COL1A1 Collagen alpha-1(I) chain, Gallus gallus

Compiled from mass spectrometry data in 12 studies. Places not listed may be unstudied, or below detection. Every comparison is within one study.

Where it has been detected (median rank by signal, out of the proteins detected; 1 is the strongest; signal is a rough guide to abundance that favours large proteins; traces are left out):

- embryonic fibroblasts: no. 20 of 2300 (1 study)
- breast muscle: no. 130 of 840 (2 studies, 92 to 170)
- blood plasma: no. 94 of 410 (2 studies)
- skeletal muscle: no. 210 of 1000 (1 study)
- brain: no. 560 of 6300 (1 study)
- upper beak epithelium: no. 460 of 1500 (1 study)
- bursa of Fabricius (Gallus gallus with Reticuloendotheliosis virus): no. 1200 of 5600 (1 study)
- liver: no. 1200 of 5300 (1 study)
- chondrogenic micromass culture: no. 1400 of 5900 (1 study)
- midbrain: no. 3700 of 5800 (1 study)

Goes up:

- blood plasma of Ross 308 broiler chickens | resilient vs susceptible birds, 48 h after H7N1 HPAIV infection | 2.6x (n=2)
- chondrogenic micromass cultures from chicken embryonic limb bud chondroprogenitor cells | day 6 vs day 1 of chondrogenic culture | 6x (n=3)

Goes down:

- blood plasma of broiler chickens | severe necrotic enteritis vs control | 2.7x (n=9)